## mil, AT14585p, Drosophila melanogaster

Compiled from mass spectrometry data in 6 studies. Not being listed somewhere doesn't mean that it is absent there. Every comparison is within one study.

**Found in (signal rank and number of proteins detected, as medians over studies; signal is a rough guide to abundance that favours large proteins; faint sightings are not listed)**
testis | #34 of 5700 (1 study)
whole body | #590 of 4300 (2 studies, 560 to 630)
prepupa | #1700 of 6900 (1 study)
male accessory gland | #880 of 1500 (1 study)

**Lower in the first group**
P. entomophila infection (6 h) vs uninfected — dissected guts of adult male Drosophila melanogaster — 2.5-fold (n=5)